# SM 41:3;O2

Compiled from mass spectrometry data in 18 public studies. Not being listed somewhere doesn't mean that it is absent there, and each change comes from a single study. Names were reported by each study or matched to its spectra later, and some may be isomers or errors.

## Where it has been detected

  blood plasma (Homo sapiens) [6 studies]
  ear skin (Mus musculus) [2 studies]
  skeletal muscle (Danio rerio) [1 study]
  subcutaneous adipose tissue (Homo sapiens) [1 study]
  visceral adipose tissue (Homo sapiens) [1 study]
  22Rv1 cells (Homo sapiens) [1 study]
  umbilical cord blood plasma (Homo sapiens) [1 study]
  cord blood plasma (Homo sapiens) [1 study]
  blood (Homo sapiens) [1 study]
  mPDAC1 cells (Mus musculus) [1 study]
  pancreatic tumor cancer cells (Mus musculus) [1 study]
  pancreatic cancer cells (Mus musculus) [1 study]
  bone marrow-derived macrophages (Mus musculus) [1 study]
  liver (Mus musculus) [1 study]
  brain (Mus musculus) [1 study]
  blood serum (Rattus norvegicus) [1 study]

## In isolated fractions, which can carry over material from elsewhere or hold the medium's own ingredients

  endothelial cells, extracellular vesicles (Mus musculus) [1 study]

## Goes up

  KrasG12D; Trp53-null mouse pancreatic ductal adenocarcinoma cells (mPDAC1) cultured in RPMI-1640; lipid-depleted vs lipid-replete serum, in RPMI: 1.7× (n=3)
  KrasG12D; Trp53-null mouse pancreatic ductal adenocarcinoma cells (mPDAC1) cultured in TIFM; lipid-depleted vs lipid-replete serum, in TIFM: 2.3× (n=3)

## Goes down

  blood plasma of B16F10 melanoma-bearing C57BL/6 mice; SCD inhibitor CAY10566 vs vehicle, both on low oleic acid diet: 3.7× (n=6)
  bone marrow-derived macrophages from mice; LPS plus IFNγ vs untreated: 1.7× (n=4)